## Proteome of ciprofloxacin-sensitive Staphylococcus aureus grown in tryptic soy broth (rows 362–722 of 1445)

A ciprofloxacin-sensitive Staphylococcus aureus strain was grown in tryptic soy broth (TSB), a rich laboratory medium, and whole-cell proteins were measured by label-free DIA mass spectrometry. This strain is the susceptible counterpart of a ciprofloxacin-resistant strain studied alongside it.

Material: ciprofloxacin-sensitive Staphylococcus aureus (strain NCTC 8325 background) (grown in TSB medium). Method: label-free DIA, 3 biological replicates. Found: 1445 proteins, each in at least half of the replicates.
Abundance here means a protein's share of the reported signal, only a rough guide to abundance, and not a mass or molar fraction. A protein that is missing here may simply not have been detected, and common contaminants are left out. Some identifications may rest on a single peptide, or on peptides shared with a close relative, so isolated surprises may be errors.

rank	gene	name	share (%)
362	SAOUHSC_00844	Lipoprotein	0.054
363	SAOUHSC_01074	Uncharacterized protein	0.053
364	SAOUHSC_02092	Aminopeptidase PepS, putative	0.053
365	murC	UDP-N-acetylmuramate--L-alanine ligase	0.053
366	folD	Bifunctional protein FolD	0.053
367	pflB	Formate acetyltransferase	0.053
368	pyrB	Aspartate carbamoyltransferase catalytic subunit	0.052
369	SAOUHSC_01039	Lipoprotein	0.052
370	SAOUHSC_02549	Molybdenum ABC transporter, periplasmic molybdate-binding protein	0.052
371	SAOUHSC_01091	RNA 2-O ribose methyltransferase substrate binding domain-containing protein	0.052
372	moaA	GTP 3',8-cyclase	0.052
373	SAOUHSC_01626	Proline dipeptidase, putative	0.052
374	SAOUHSC_00553	3-hexulose-6-phosphate synthase	0.051
375	SAOUHSC_01907	NADP-dependent oxidoreductase domain-containing protein	0.051
376	SAOUHSC_01123	XRE family transcriptional regulator	0.051
377	murG	UDP-N-acetylglucosamine--N-acetylmuramyl-(pentapeptide) pyrophosphoryl-undecaprenol N-acetylglucosamine transferase	0.051
378	secD	Multifunctional fusion protein	0.051
379	SAOUHSC_02630	p-hydroxybenzoic acid efflux pump subunit AaeA-like beta-barrel domain-containing protein	0.051
380	SAOUHSC_01260	CDP-diacylglycerol--glycerol-3-phosphate 3-phosphatidyltransferase	0.051
381	SAOUHSC_00542	Cof-type HAD-IIB family hydrolase	0.05
382	spx	Global transcriptional regulator Spx	0.05
383	SAOUHSC_00688	Cytokinin riboside 5'-monophosphate phosphoribohydrolase	0.05
384	nagD	Acid sugar phosphatase	0.05
385	yidC	Membrane protein insertase YidC	0.05
386	sigA	RNA polymerase sigma factor SigA	0.049
387	SAOUHSC_02912	PhnB-like domain-containing protein	0.049
388	nusG	Transcription termination/antitermination protein NusG	0.049
389	accA	Acetyl-coenzyme A carboxylase carboxyl transferase subunit alpha	0.049
390	SAOUHSC_00550	Bacillithiol biosynthesis deacetylase BshB2	0.049
391	SAOUHSC_00833	Nitroreductase domain-containing protein	0.049
392	mecA	Adapter protein MecA	0.049
393	SAOUHSC_02737	Epimerase/dehydratase, putative	0.049
394	gyrA	DNA gyrase subunit A	0.048
395	SAOUHSC_01623	Biotin carboxylase	0.048
396	SAOUHSC_00501	NupC/NupG family nucleoside CNT transporter	0.048
397	SAOUHSC_00845	UPF0337 protein SAOUHSC_00845	0.047
398	lgt	Phosphatidylglycerol--prolipoprotein diacylglyceryl transferase	0.047
399	ddl	D-alanine--D-alanine ligase	0.047
400	SAOUHSC_02447	Enoyl reductase (ER) domain-containing protein	0.047
401	SAOUHSC_01803	Amino acid permease/ SLC12A domain-containing protein	0.047
402	hchA	Protein/nucleic acid deglycase HchA	0.047
403	azo1	FMN-dependent NADPH-azoreductase	0.047
404	ezrA	Septation ring formation regulator EzrA	0.047
405	apt	Adenine phosphoribosyltransferase	0.047
406	SAOUHSC_02978	Phage infection protein, putative	0.047
407	scdA	Iron-sulfur cluster repair protein ScdA	0.046
408	atl	Bifunctional autolysin	0.046
409	hslO	33 kDa chaperonin	0.046
410	SAOUHSC_02382	DUF393 domain-containing protein	0.046
411	ptsG	PTS system glucose-specific EIICBA component	0.046
412	SAOUHSC_00866	D-isomer specific 2-hydroxyacid dehydrogenase, NAD binding domain protein	0.046
413	infA	Translation initiation factor IF-1	0.046
414	glpK	Glycerol kinase	0.046
415	SAOUHSC_02279	Gcp-like domain-containing protein	0.046
416	sdrC	Serine-aspartate repeat-containing protein C	0.046
417	SAOUHSC_00977	Uncharacterized protein	0.045
418	fhs	Formate--tetrahydrofolate ligase	0.045
419	prfC	Peptide chain release factor 3	0.045
420	nfrA	NADPH-dependent oxidoreductase	0.045
421	SAOUHSC_01612	Pyruvate dehydrogenase E1 component subunit beta	0.045
422	SAOUHSC_02747	YdhG-like domain-containing protein	0.045
423	carB	Carbamoyl phosphate synthase large chain	0.045
424	rbsK	Ribokinase	0.045
425	gyrB	DNA gyrase subunit B	0.045
426	SAOUHSC_01587	Pseudouridine synthase	0.045
427	ptpA	Low molecular weight protein-tyrosine-phosphatase PtpA	0.045
428	SAOUHSC_02829	Putative NAD(P)H nitroreductase SAOUHSC_02829	0.044
429	ndk	Nucleoside diphosphate kinase	0.044
430	murT	Lipid II isoglutaminyl synthase (glutamine-hydrolyzing) subunit MurT	0.044
431	gpsA	Glycerol-3-phosphate dehydrogenase [NAD(P)+]	0.044
432	tagH	Teichoic acids export ATP-binding protein TagH	0.044
433	SAOUHSC_01821	DNA methylase adenine-specific domain-containing protein	0.044
434	folE2	GTP cyclohydrolase FolE2	0.044
435	SAOUHSC_01165	Uracil permease, putative	0.044
436	SAOUHSC_01163	Pseudouridine synthase	0.044
437	SAOUHSC_02579	FAD-binding domain-containing protein	0.043
438	SAOUHSC_02152	ABC transporter, ATP-binding protein, putative	0.043
439	SAOUHSC_01592	Transcriptional regulator, Fur, putative	0.043
440	SAOUHSC_00642	Transport permease protein	0.043
441	SAOUHSC_00309	3-beta hydroxysteroid dehydrogenase/isomerase domain-containing protein	0.043
442	SAOUHSC_00787	Nucleotide-binding protein SAOUHSC_00787	0.043
443	rbfA	Ribosome-binding factor A	0.043
444	SAOUHSC_02929	Putative long chain fatty acid-CoA ligase VraA	0.043
445	obg	GTPase Obg	0.043
446	SAOUHSC_00228	Glycosyltransferase family 2 protein	0.042
447	SAOUHSC_00489	Dihydropteroate synthase	0.042
448	cvfB	Conserved virulence factor B	0.042
449	metN2	Methionine import ATP-binding protein MetN 2	0.042
450	SAOUHSC_03034	Arylamine N-acetyltransferase	0.042
451	mtnN	5'-methylthioadenosine/S-adenosylhomocysteine nucleosidase	0.042
452	fapR	Transcription factor FapR	0.042
453	SAOUHSC_01499	Uncharacterized protein	0.042
454	SAOUHSC_00514	NYN domain-containing protein	0.042
455	era	GTPase Era	0.042
456	SAOUHSC_01237	Isoprenyl transferase	0.042
457	tgt	Queuine tRNA-ribosyltransferase	0.042
458	sle1	N-acetylmuramoyl-L-alanine amidase sle1	0.042
459	SAOUHSC_02133	Nicotinate phosphoribosyltransferase	0.041
460	SAOUHSC_02791	8-oxo-dGTP diphosphatase	0.041
461	SAOUHSC_00849	Probable cysteine desulfurase	0.041
462	SAOUHSC_02668	DUF3139 domain-containing protein	0.041
463	SAOUHSC_00712	NADP-dependent oxidoreductase domain-containing protein	0.041
464	SAOUHSC_01425	N-acetyltransferase domain-containing protein	0.04
465	SAOUHSC_01266	2-oxoacid:acceptor oxidoreductase subunit alpha	0.04
466	murB	UDP-N-acetylenolpyruvoylglucosamine reductase	0.04
467	nusB	Transcription antitermination protein NusB	0.04
468	pheS	Phenylalanine--tRNA ligase alpha subunit	0.04
469	SAOUHSC_01259	HTH cro/C1-type domain-containing protein	0.04
470	SAOUHSC_00951	Putative phosphoesterase SAOUHSC_00951	0.039
471	isdC	Iron-regulated surface determinant protein C	0.039
472	SAOUHSC_02091	HotDog ACOT-type domain-containing protein	0.039
473	SAOUHSC_01267	2-oxoacid:ferredoxin oxidoreductase subunit beta	0.039
474	SAOUHSC_00756	Glycerate kinase	0.039
475	SAOUHSC_00948	AI-2E family transporter	0.039
476	SAOUHSC_01255	Peptidase M16 C-terminal domain-containing protein	0.039
477	SAOUHSC_01908	NERD domain-containing protein	0.039
478	sucD	Succinate--CoA ligase [ADP-forming] subunit alpha	0.039
479	SAOUHSC_01031	Cytochrome d ubiquinol oxidase, subunit I, putative	0.039
480	SAOUHSC_00652	Iron compound ABC transporter, ATP-binding protein	0.038
481	SAOUHSC_02652	Enoyl reductase (ER) domain-containing protein	0.038
482	mnhF1	Na(+)/H(+) antiporter subunit F1	0.038
483	map	Methionine aminopeptidase	0.038
484	SAOUHSC_02383	EVE domain-containing protein	0.038
485	SAOUHSC_00605	N-acetyltransferase domain-containing protein	0.038
486	SAOUHSC_02590	Amino acid permease/ SLC12A domain-containing protein	0.038
487	udk	Uridine kinase	0.038
488	ftsY	Signal recognition particle receptor FtsY	0.038
489	pdp	Pyrimidine-nucleoside phosphorylase	0.038
490	hprK	HPr kinase/phosphorylase	0.038
491	SAOUHSC_02390	Lytic regulatory protein, putative	0.038
492	hemE	Uroporphyrinogen decarboxylase	0.038
493	SAOUHSC_00703	Quinolone resistance protein NorA	0.038
494	rsbV	Anti-sigma-B factor antagonist	0.038
495	cpfC	Coproporphyrin III ferrochelatase	0.038
496	queA	S-adenosylmethionine:tRNA ribosyltransferase-isomerase	0.038
497	SAOUHSC_01107	dITP/XTP pyrophosphatase	0.038
498	SAOUHSC_00917	YbhB/YbcL family Raf kinase inhibitor-like protein	0.038
499	SAOUHSC_00616	AB hydrolase-1 domain-containing protein	0.037
500	SAOUHSC_01349	Uncharacterized protein SAOUHSC_01349	0.037
501	SAOUHSC_01973	HD domain-containing protein	0.037
502	SAOUHSC_00973	Uncharacterized protein	0.037
503	tdk	Thymidine kinase	0.037
504	SAOUHSC_02719	ABC transporter ATP-binding protein	0.037
505	murF	UDP-N-acetylmuramoyl-tripeptide--D-alanyl-D-alanine ligase	0.037
506	SAOUHSC_02650	Uncharacterized lipoprotein SAOUHSC_02650	0.037
507	SAOUHSC_00738	Major facilitator superfamily (MFS) profile domain-containing protein	0.036
508	rny	Ribonuclease Y	0.036
509	SAOUHSC_01019	Energy-coupling factor transporter transmembrane protein EcfT	0.036
510	srrA	Transcriptional regulatory protein SrrA	0.036
511	SAOUHSC_01460	THUMP domain-containing protein	0.036
512	bioB	Biotin synthase	0.036
513	murD	UDP-N-acetylmuramoylalanine--D-glutamate ligase	0.036
514	walR	Transcriptional regulatory protein WalR	0.036
515	perR	Peroxide-responsive repressor PerR	0.036
516	SAOUHSC_02544	Molybdenum cofactor biosynthesis protein B	0.036
517	SAOUHSC_01077	DUF177 domain-containing protein	0.036
518	SAOUHSC_00975	DoxX family protein	0.036
519	panC	Pantothenate synthetase	0.035
520	SAOUHSC_01664	Putative pyruvate, phosphate dikinase regulatory protein	0.035
521	SAOUHSC_01467	Penicillin-binding protein 2	0.035
522	SAOUHSC_01902	Uncharacterized protein	0.035
523	SAOUHSC_00850	NIF system FeS cluster assembly NifU N-terminal domain-containing protein	0.035
524	fmt	Methionyl-tRNA formyltransferase	0.035
525	SAOUHSC_00362	NDxxF motif lipoprotein	0.035
526	ald1	Alanine dehydrogenase 1	0.035
527	proC	Pyrroline-5-carboxylate reductase	0.035
528	hemL2	Glutamate-1-semialdehyde 2,1-aminomutase 2	0.035
529	lipM	Octanoyltransferase LipM	0.034
530	lysA	Diaminopimelate decarboxylase	0.034
531	SAOUHSC_00510	Serine acetyltransferase	0.034
532	SAOUHSC_01487	Menaquinone biosynthesis methyltransferase, putative	0.034
533	SAOUHSC_00764	DegV family protein	0.034
534	SAOUHSC_02727	Peptidase C39-like domain-containing protein	0.034
535	sarZ	HTH-type transcriptional regulator SarZ	0.034
536	SAOUHSC_01055	Inositol monophosphatase family protein, putative	0.034
537	nnrD	ADP-dependent (S)-NAD(P)H-hydrate dehydratase	0.034
538	SAOUHSC_02600	Activator of Hsp90 ATPase homologue 1/2-like C-terminal domain-containing protein	0.034
539	SAOUHSC_01665	CBS domain protein	0.034
540	SAOUHSC_01265	TIGR00282 family metallophosphoesterase	0.034
541	SAOUHSC_00895	Glutamate dehydrogenase	0.034
542	SAOUHSC_00437	Uncharacterized protein	0.034
543	SAOUHSC_02121	CamS family sex pheromone protein	0.033
544	sodM	Superoxide dismutase [Mn/Fe] 2	0.033
545	SAOUHSC_01486	Heptaprenyl diphosphate syntase component II, putative	0.033
546	SAOUHSC_00153	Alpha-keto-acid decarboxylase	0.033
547	polA	DNA polymerase I	0.033
548	SAOUHSC_01026	Class I SAM-dependent rRNA methyltransferase	0.033
549	rsmI	Ribosomal RNA small subunit methyltransferase I	0.033
550	SAOUHSC_01580	Phi PVL ORF 30-like protein	0.033
551	nrdR	Transcriptional repressor NrdR	0.033
552	SAOUHSC_00357	HTH cro/C1-type domain-containing protein	0.033
553	SAOUHSC_00663	N-acetyltransferase domain-containing protein	0.033
554	SAOUHSC_01415	VOC domain-containing protein	0.033
555	SAOUHSC_01450	Amino acid permease	0.033
556	SAOUHSC_00467	Pur operon repressor	0.033
557	SAOUHSC_02648	L-lactate permease	0.033
558	SAOUHSC_01815	UPF0173 metal-dependent hydrolase SAOUHSC_01815	0.032
559	smpB	SsrA-binding protein	0.032
560	SAOUHSC_02815	Major facilitator superfamily (MFS) profile domain-containing protein	0.032
561	tsaD	tRNA N6-adenosine threonylcarbamoyltransferase	0.032
562	SAOUHSC_02302	SigmaB regulation protein RsbU, putative	0.032
563	SAOUHSC_01735	THIF-type NAD/FAD binding fold domain-containing protein	0.032
564	SAOUHSC_00678	DUF402 domain-containing protein	0.032
565	pcrA	ATP-dependent DNA helicase PcrA	0.032
566	SAOUHSC_02844	Alpha/beta hydrolase fold-3 domain-containing protein	0.032
567	SAOUHSC_00800	DUF2127 domain-containing protein	0.031
568	SAOUHSC_01239	Zinc metalloprotease	0.031
569	luxS	S-ribosylhomocysteine lyase	0.031
570	engB	Probable GTP-binding protein EngB	0.031
571	SAOUHSC_02980	Isochorismatase-like domain-containing protein	0.031
572	isaB	Immunodominant staphylococcal antigen B	0.031
573	SAOUHSC_00369	DNA-binding protein	0.03
574	SAOUHSC_00490	7,8-dihydroneopterin aldolase	0.03
575	SAOUHSC_00426	Lipoprotein	0.03
576	SAOUHSC_01347	Aconitate hydratase	0.03
577	SAOUHSC_02131	UPF0316 protein SAOUHSC_02131	0.03
578	SAOUHSC_00879	Probable cytosol aminopeptidase	0.03
579	SAOUHSC_01966	Multidrug ABC transporter ATP-binding protein	0.03
580	lytR	Transcriptional regulatory protein LytR	0.03
581	femB	Aminoacyltransferase FemB	0.03
582	SAOUHSC_02724	Uncharacterized protein	0.03
583	SAOUHSC_01256	Insulinase family protein	0.03
584	pyrF	Orotidine 5'-phosphate decarboxylase	0.03
585	SAOUHSC_02448	Alpha/beta hydrolase	0.029
586	SAOUHSC_01692	ComE operon protein 2	0.029
587	ligA	DNA ligase	0.029
588	dtd	D-aminoacyl-tRNA deacylase	0.029
589	SAOUHSC_02468	Acetolactate synthase, putative	0.029
590	SAOUHSC_01408	TelA-like protein SAOUHSC_01408	0.029
591	dnaJ	Chaperone protein DnaJ	0.029
592	SAOUHSC_01383	Oligopeptidase F	0.029
593	SAOUHSC_00523	Methyltransferase small domain-containing protein	0.029
594	SAOUHSC_00422	Trans-sulfuration enzyme family protein, putative	0.029
595	SAOUHSC_00318	VOC domain-containing protein	0.029
596	SAOUHSC_01861	Glutamyl aminopeptidase	0.029
597	clfB	Clumping factor B	0.029
598	cshB	DEAD-box ATP-dependent RNA helicase CshB	0.029
599	SAOUHSC_00345	Cytosolic protein	0.029
600	SAOUHSC_02259	CN hydrolase domain-containing protein	0.029
601	mnmG	tRNA uridine 5-carboxymethylaminomethyl modification enzyme MnmG	0.029
602	hisC	Histidinol-phosphate aminotransferase	0.028
603	SAOUHSC_02859	3-hydroxy-3-methylglutaryl coenzyme A reductase	0.028
604	SAOUHSC_00067	L-lactate permease	0.028
605	SAOUHSC_01214	Ribosome biogenesis GTPase A	0.028
606	SAOUHSC_00428	Uncharacterized protein	0.028
607	SAOUHSC_00941	UPF0738 protein SAOUHSC_00941	0.028
608	SAOUHSC_01611	Dihydrolipoamide acetyltransferase component of pyruvate dehydrogenase complex	0.028
609	SAOUHSC_01854	Maebl	0.028
610	oatA	O-acetyltransferase OatA	0.028
611	SAOUHSC_00707	Tagatose-6-phosphate kinase	0.028
612	SAOUHSC_01782	Nudix hydrolase domain-containing protein	0.028
613	hemB	Delta-aminolevulinic acid dehydratase	0.028
614	SAOUHSC_00532	Putative pyridoxal phosphate-dependent acyltransferase	0.028
615	parE	DNA topoisomerase 4 subunit B	0.028
616	lexA	LexA repressor	0.028
617	purA	Adenylosuccinate synthetase	0.028
618	glcB	PTS system glucoside-specific EIICBA component	0.028
619	scpA	Segregation and condensation protein A	0.028
620	argR	Arginine repressor	0.028
621	SAOUHSC_01613	2-oxoisovalerate dehydrogenase subunit alpha	0.027
622	SAOUHSC_00802	Carboxylesterase	0.027
623	atpB	ATP synthase subunit a	0.027
624	SAOUHSC_01975	Calcineurin-like phosphoesterase domain-containing protein	0.027
625	SAOUHSC_01720	Putative pre-16S rRNA nuclease	0.027
626	SAOUHSC_00974	Glycosyl transferase, group 1	0.027
627	mnmA	tRNA-specific 2-thiouridylase MnmA	0.027
628	SAOUHSC_01624	Biotin carboxyl carrier protein of acetyl-CoA carboxylase	0.027
629	SAOUHSC_01434	Dihydrofolate reductase	0.027
630	clfA	Clumping factor A	0.027
631	adh	Alcohol dehydrogenase	0.026
632	SAOUHSC_02667	Cation:dicarboxylase symporter family transporter	0.026
633	SAOUHSC_01440	Probable queuosine precursor transporter	0.026
634	fni	Isopentenyl-diphosphate delta-isomerase	0.026
635	SAOUHSC_01138	Uncharacterized N-acetyltransferase SAOUHSC_01138	0.026
636	SAOUHSC_01282	Glutathione peroxidase	0.026
637	SAOUHSC_01310	Cardiolipin synthase	0.026
638	SAOUHSC_00578	diphosphomevalonate decarboxylase	0.026
639	gtaB	UTP--glucose-1-phosphate uridylyltransferase	0.026
640	femX	Lipid II:glycine glycyltransferase	0.026
641	SAOUHSC_00197	Glutaryl-CoA dehydrogenase	0.026
642	ctsR	Transcriptional regulator CtsR	0.025
643	SAOUHSC_02739	2-dehydropantoate 2-reductase	0.025
644	prfB	Peptide chain release factor 2	0.025
645	SAOUHSC_00655	DhaK domain-containing protein	0.025
646	SAOUHSC_01274	Glycerol uptake operon antiterminator regulatory protein	0.025
647	pth	Peptidyl-tRNA hydrolase	0.025
648	SAOUHSC_01871	Polysaccharide biosynthesis protein, putative	0.025
649	SAOUHSC_01874	Rhodanese domain-containing protein	0.025
650	truA	tRNA pseudouridine synthase A	0.025
651	rsmH	Ribosomal RNA small subunit methyltransferase H	0.025
652	nadK	NAD kinase	0.025
653	mnmE	tRNA modification GTPase MnmE	0.025
654	SAOUHSC_01365	Uncharacterized protein	0.025
655	topA	DNA topoisomerase 1	0.025
656	SAOUHSC_01321	Threonine synthase	0.025
657	mcsB	Protein-arginine kinase	0.025
658	SAOUHSC_00834	Thioredoxin, putative	0.025
659	SAOUHSC_01859	UPF0354 protein SAOUHSC_01859	0.025
660	SAOUHSC_00200	Membrane protein, putative	0.025
661	cvfC	Conserved virulence factor C	0.025
662	SAOUHSC_02542	Molybdopterin molybdenumtransferase	0.024
663	mgt	Monofunctional glycosyltransferase	0.024
664	SAOUHSC_02374	Peptidase M20 domain-containing protein 2	0.024
665	SAOUHSC_01766	Dihydrofolate synthase/folylpolyglutamate synthase	0.024
666	SAOUHSC_02585	HTH deoR-type domain-containing protein	0.024
667	SAOUHSC_01860	Thioredoxin domain-containing protein	0.024
668	rocD	Ornithine aminotransferase	0.024
669	gatD	Lipid II isoglutaminyl synthase (glutamine-hydrolyzing) subunit GatD	0.024
670	SAOUHSC_02755	Uncharacterized protein	0.024
671	SAOUHSC_01730	UPF0337 protein SAOUHSC_01730	0.024
672	SAOUHSC_01244	YlxR domain-containing protein	0.024
673	SAOUHSC_00660	Branched-chain amino acid transport system II carrier protein	0.024
674	dnaA	Chromosomal replication initiator protein DnaA	0.024
675	SAOUHSC_00135	DUF4242 domain-containing protein	0.024
676	SAOUHSC_02423	Probable uridylyltransferase SAOUHSC_02423	0.024
677	gatC	Aspartyl/glutamyl-tRNA(Asn/Gln) amidotransferase subunit C	0.024
678	SAOUHSC_01742	GTP pyrophosphokinase	0.024
679	SAOUHSC_02778	Uncharacterized oxidoreductase SAOUHSC_02778	0.024
680	SAOUHSC_01627	Lipoprotein	0.024
681	SAOUHSC_00253	Uncharacterized protein	0.024
682	SAOUHSC_01857	FtsK domain-containing protein	0.023
683	SAOUHSC_02900	Uncharacterized hydrolase SAOUHSC_02900	0.023
684	SAOUHSC_01187	Serine/threonine-protein kinase PrkC	0.023
685	SAOUHSC_02370	N-acetyltransferase domain-containing protein	0.023
686	SAOUHSC_00890	Kinase	0.023
687	SAOUHSC_02627	Alpha/beta hydrolase fold-3 domain-containing protein	0.023
688	SAOUHSC_01799	Sensor protein kinase WalK	0.023
689	rsmA	Ribosomal RNA small subunit methyltransferase A	0.023
690	tarA	N-acetylglucosaminyldiphosphoundecaprenol N-acetyl-beta-D-mannosaminyltransferase	0.023
691	SAOUHSC_02687	Formate/nitrite transporter, putative	0.023
692	SAOUHSC_01863	PepSY domain-containing protein	0.023
693	SAOUHSC_00870	Teichoic acid D-alanyltransferase	0.023
694	tarK	Teichoic acid ribitol-phosphate polymerase TarK	0.023
695	SAOUHSC_01982	RNA pseudouridylate synthase	0.023
696	SAOUHSC_01475	N-acetyl-alpha-D-glucosaminyl L-malate synthase BshA	0.023
697	SAOUHSC_00480	Nucleotide pyrophosphohydrolase	0.023
698	SAOUHSC_01028	Phosphocarrier protein HPr	0.023
699	SAOUHSC_01791	Primosomal protein DnaI	0.023
700	SAOUHSC_00284	5'-nucleotidase, lipoprotein e(P4) family	0.023
701	SAOUHSC_02143	Uncharacterized protein SAOUHSC_02143	0.023
702	ebpS	Elastin-binding protein EbpS	0.022
703	SAOUHSC_00607	Cytosolic protein	0.022
704	SAOUHSC_01438	Scaffold protein Nfu/NifU N-terminal domain-containing protein	0.022
705	rnr	Ribonuclease R	0.022
706	aroB	3-dehydroquinate synthase	0.022
707	SAOUHSC_01413	Uncharacterized protein SAOUHSC_01413	0.022
708	SAOUHSC_01326	Amino acid permease/ SLC12A domain-containing protein	0.022
709	SAOUHSC_00382	NAD(P)-binding domain-containing protein	0.022
710	SAOUHSC_02555	Acyl-CoA dehydrogenase C-terminal domain-containing protein	0.022
711	msrA2	Peptide methionine sulfoxide reductase MsrA 2	0.022
712	SAOUHSC_02097	YihY/virulence factor BrkB family protein	0.022
713	SAOUHSC_00854	CNNM transmembrane domain-containing protein	0.022
714	SAOUHSC_00334	ABC-2 transporter permease	0.022
715	SAOUHSC_02149	Uncharacterized protein	0.022
716	sasF	Surface protein F	0.022
717	SAOUHSC_00686	Uncharacterized protein	0.022
718	SAOUHSC_00925	ABC transporter domain-containing protein	0.022
719	SAOUHSC_01317	NERD domain-containing protein	0.022
720	parC	DNA topoisomerase 4 subunit A	0.022
721	rsfS	Ribosomal silencing factor RsfS	0.022
722	coaD	Phosphopantetheine adenylyltransferase	0.022